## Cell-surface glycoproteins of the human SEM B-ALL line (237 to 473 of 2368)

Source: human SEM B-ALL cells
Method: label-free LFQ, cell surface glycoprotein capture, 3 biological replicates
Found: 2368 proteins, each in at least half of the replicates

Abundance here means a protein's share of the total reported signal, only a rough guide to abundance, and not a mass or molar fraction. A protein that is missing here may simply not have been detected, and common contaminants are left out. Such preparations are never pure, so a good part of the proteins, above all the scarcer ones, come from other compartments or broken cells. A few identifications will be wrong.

Gene	Abundance (%)	Usual location
RPL18	0.051	cytoplasm and cytosol
BTN2A1	0.051	membrane
SLC44A1	0.05	cell membrane and mitochondrion
CNNM4	0.05	cell membrane
FBL	0.05	nucleus and nucleolus
LAIR1	0.05	cell membrane
MDH2	0.049	mitochondrion
SMC1A	0.049	nucleus and chromosome
PABPC1/PABPC3	0.049	cytoplasm and stress granule
RPLP0/RPLP0P6	0.049	nucleus and cytoplasm
TRPV2	0.049	cell membrane and cytoplasm
GALNT2	0.048	Golgi and secreted
NOMO2/NOMO3	0.048	endoplasmic reticulum
CAD	0.048	cytoplasm and nucleus
SLC2A3	0.047	cell membrane and perikaryon
SIRPA	0.047	membrane
RPL3	0.046	nucleus and nucleolus
DDX21	0.046	nucleus and nucleolus
CLTC	0.046	cytoplasmic vesicle membrane and membrane
IARS1	0.046	cytoplasm and cytosol
DKC1	0.046	nucleus and nucleolus
CYC1	0.046	mitochondrion
TENM3	0.045	cell membrane and cell projection
ADAM17	0.045	cell membrane
GTF2I	0.044	cytoplasm and nucleus
ENG	0.044	cell membrane
SLC19A1	0.044	cell membrane and apical cell membrane
HLA-DPB1	0.044	cell membrane and endoplasmic reticulum
ENO1	0.044	cytoplasm and cell membrane
DNAJB11	0.043	endoplasmic reticulum
RPS20	0.043	cytoplasm
SLC5A6	0.043	cell membrane and apical cell membrane
GLG1	0.042	Golgi and cytoplasm
MCM6	0.042	nucleus and chromosome
RACK1	0.042	cell membrane and cytoplasm
HP1BP3	0.042	nucleus and chromosome
TECR	0.042	endoplasmic reticulum
COX4I1	0.042	mitochondrion
CAND1	0.042	cytoplasm and nucleus
IQGAP1	0.042	cell membrane and nucleus
RPS8	0.041	cytoplasm and membrane
RPL10A	0.041	cytoplasm
SMC3	0.041	nucleus and chromosome
DSP	0.041	cell junction and desmosome
ATP2B4	0.04	cell membrane and cell projection
MCM4	0.04	nucleus and chromosome
LBR	0.04	nucleus and endoplasmic reticulum
FLNA	0.04	cytoplasm and cell cortex
SNRNP200	0.04	nucleus
HNRNPA1/HNRNPA1L2	0.04	nucleus and cytoplasm
ACTC1/ACTA1	0.04	cytoplasm and cytoskeleton
ANXA2/ANXA2P2	0.039	secreted and extracellular space
FCGR2A	0.038	cell membrane
SLC26A6	0.038	cell membrane and apical cell membrane
LMAN2	0.038	endoplasmic reticulum and Golgi
IFI16	0.038	nucleus and cytoplasm
SLC39A14	0.038	cell membrane and apical cell membrane
FASN	0.038	cytoplasm and melanosome
SF3B1	0.038	nucleus
NUP210	0.038	nucleus and nuclear pore complex
SDC2	0.038	membrane
XPO1	0.038	cytoplasm and nucleus
RPL15	0.037	cytoplasm
TMC8	0.037	endoplasmic reticulum and Golgi
SLC25A3	0.037	mitochondrion
PDIA6	0.037	endoplasmic reticulum and cell membrane
SMAGP	0.037	cell membrane and cytoplasmic vesicle membrane
RPL38	0.037	cytoplasm
MYBBP1A	0.037	cytoplasm and nucleus
DDX39A	0.037	nucleus and cytoplasm
PLXNB1	0.036	cell membrane and secreted
PFKP	0.036	cytoplasm
DLST	0.036	mitochondrion and nucleus
COX5A	0.036	mitochondrion
NCL	0.036	nucleus and nucleolus
RASAL3	0.036	cytoplasm and cell cortex
CDK1	0.036	nucleus and cytoplasm
ADCY9	0.036	cell membrane
BLTP1	0.035	cell membrane and endoplasmic reticulum
ATP7A	0.035	Golgi and cell membrane
RPL7	0.035	cytoplasm
RPS7	0.035	cytoplasm and cytoskeleton
ATP2A2	0.035	endoplasmic reticulum and sarcoplasmic reticulum membrane
DDX5	0.035	nucleus and nucleolus
CD151	0.035	cell membrane
XRCC5	0.034	nucleus and nucleolus
RANBP2	0.034	nucleus and nuclear pore complex
TRAP1	0.034	mitochondrion
ATAD3A	0.034	mitochondrion
PDS5B	0.034	nucleus
ATP8A1	0.034	cytoplasmic vesicle and secretory vesicle
TMC6	0.034	endoplasmic reticulum and Golgi
RPL8	0.033	cytoplasm
CELSR2	0.033	cell membrane
MCAM	0.033	membrane
ALDOA	0.033	cytoplasm and myofibril
TENM4	0.033	cell membrane and cell projection
SLC2A5	0.032	apical cell membrane and cell membrane
HSPE1	0.032	mitochondrion
HNRNPF	0.032	nucleus and nucleoplasm
TTK	0.032	
SRRM2	0.032	nucleus
MCM5	0.031	nucleus and chromosome
RPS4X	0.031	cytoplasm and nucleus
EPHB3	0.031	cell membrane and cell projection
ATP13A3	0.031	recycling endosome membrane and early endosome membrane
SMC4	0.031	nucleus and cytoplasm
IDH2	0.031	mitochondrion
ADCY3	0.031	cell membrane and cytoplasm
RPN2	0.031	endoplasmic reticulum
TNFRSF13C	0.031	membrane
HNRNPC	0.031	nucleus
NAMPT	0.031	nucleus and cytoplasm
SLC31A1	0.031	cell membrane and early endosome membrane
ESYT2	0.03	cell membrane and endoplasmic reticulum
MT-CO2	0.03	mitochondrion
MFGE8	0.03	membrane and secreted
SLC8A1	0.03	cell membrane
STT3A	0.03	endoplasmic reticulum
IL1RAP	0.03	cell membrane and secreted
SLITRK4	0.03	membrane and cell membrane
IL17RA	0.03	cell membrane and secreted
HNRNPUL1	0.03	nucleus
MATR3	0.03	nucleus
SMC2	0.029	nucleus and cytoplasm
COPB1	0.029	cytoplasm and Golgi
CCT3	0.029	cytoplasm
NUCB2	0.029	Golgi and membrane
TCP1	0.029	cytoplasm and cytosol
SLC12A6	0.029	cell membrane and basolateral cell membrane
XRCC6	0.029	nucleus and chromosome
ECH1	0.029	mitochondrion and peroxisome
PFN1	0.029	cytoplasm and cytoskeleton
FLVCR1	0.029	cell membrane and mitochondrion
JAK1	0.029	endomembrane system
GGH	0.029	secreted and extracellular space
ABCE1	0.029	cytoplasm and mitochondrion
EVI2A	0.028	membrane
PFKL	0.028	cytoplasm
KPNB1	0.028	cytoplasm and nucleus
TMED10	0.028	endoplasmic reticulum and Golgi
IL7R	0.028	cell membrane and secreted
NAT10	0.028	nucleus and nucleolus
TLN1	0.028	cell projection and ruffle membrane
ATP1A3	0.028	cell membrane
SLC25A11	0.028	mitochondrion
STT3B	0.028	endoplasmic reticulum
DDX24	0.028	cytoplasm and nucleus
SERPINH1	0.028	endoplasmic reticulum
SLC7A11	0.028	cell membrane and cell projection
DDOST	0.027	endoplasmic reticulum
ATG9A	0.027	preautophagosomal structure membrane and cytoplasmic vesicle
LARS1	0.027	cytoplasm
ATP1B1	0.027	cell membrane and apical cell membrane
EFNB2	0.027	cell membrane and cell junction
HNRNPA2B1	0.027	nucleus and nucleoplasm
YWHAQ	0.027	cytoplasm
NDUFS1	0.027	mitochondrion
RPL12	0.027	cytoplasm
RPL5	0.027	cytoplasm and nucleus
HNRNPL	0.027	nucleus and nucleoplasm
PGAM5	0.027	mitochondrion
HNRNPA3	0.027	nucleus
CKAP4	0.027	endoplasmic reticulum and cell membrane
EIF4A1	0.027	cytoplasm and perinuclear region
SCRIB	0.027	cell membrane and cell junction
EEF1G	0.027	
PANX1	0.026	cell membrane and endoplasmic reticulum
STOML2	0.026	cell membrane and mitochondrion
COPA	0.026	cytoplasm and Golgi
SCARF1	0.026	membrane
CTNNB1	0.026	cytoplasm and nucleus
ERAP1	0.026	endoplasmic reticulum
DHX9	0.026	nucleus and nucleoplasm
CLEC2B	0.026	cell membrane and Golgi
HNRNPK	0.026	cytoplasm and nucleus
PTPRK	0.026	cell junction and adherens junction
ABCD3	0.026	peroxisome
SPTAN1	0.026	cytoplasm and cytoskeleton
SNRPD1	0.026	cytoplasm and cytosol
NDUFA9	0.026	mitochondrion
CFL1	0.026	nucleus and cytoplasm
GOLIM4	0.025	Golgi and endosome membrane
DDX17	0.025	nucleus and nucleolus
RPL27	0.025	cytoplasm and cytosol
PRPF19	0.025	nucleus and nucleoplasm
HMGB1	0.025	nucleus and chromosome
C1QBP	0.025	mitochondrion and nucleus
CORO1A	0.025	cytoplasm and cytoskeleton
HUWE1	0.025	cytoplasm and nucleus
RBM25	0.025	nucleus and cytoplasm
TMED7	0.025	endoplasmic reticulum and Golgi
RPL9	0.025	cytoplasm
PDIA4	0.025	endoplasmic reticulum and melanosome
NUP205	0.025	nucleus and nuclear pore complex
GFPT1	0.025	
ADCY7	0.025	membrane
SPTBN1	0.025	cytoplasm and cytoskeleton
ATP2B1	0.025	cell membrane and basolateral cell membrane
ATM	0.024	nucleus and cytoplasmic vesicle
RELL1	0.024	cell membrane
ARHGEF2	0.024	cytoplasm and cytoskeleton
SLC20A2	0.024	cell membrane and apical cell membrane
SHMT2	0.024	mitochondrion and cytoplasm
PRPF40A	0.024	nucleus
LUC7L2	0.024	nucleus and nucleoplasm
RBBP4	0.024	nucleus and chromosome
MYO1B	0.023	
HADHA	0.023	mitochondrion
PGK1	0.023	cytoplasm and cytosol
ARF5	0.023	Golgi and cytoplasm
HNRNPUL2	0.023	nucleus
LMAN1	0.023	endoplasmic reticulum and Golgi
PRDX3	0.023	mitochondrion and cytoplasm
CCAR2	0.023	nucleus and cytoplasm
EFTUD2	0.023	nucleus
NUP93	0.023	nucleus and nuclear pore complex
RPL30	0.023	cytoplasm
DLAT	0.023	mitochondrion
STOM	0.022	cell membrane and cytoplasm
HADHB	0.022	mitochondrion and endoplasmic reticulum
HSPA1B/HSPA1A	0.022	cytoplasm and cytoskeleton
ACTN4	0.022	nucleus and cytoplasm
GCN1	0.022	cytoplasm
MXRA8	0.022	cell membrane and cell junction
ORAI1	0.022	cell membrane and basolateral cell membrane
GTPBP4	0.022	nucleus and nucleolus
DHX15	0.022	nucleus and nucleolus
NONO	0.021	nucleus and nucleolus
H1-5	0.021	nucleus and chromosome
KIRREL1	0.021	cell membrane
MYL6	0.021	
EFNB1	0.021	cell membrane and membrane raft
CALU	0.021	endoplasmic reticulum and Golgi
MMP14	0.021	cell membrane and melanosome
CACHD1	0.021	membrane
TMED9	0.021	endoplasmic reticulum and Golgi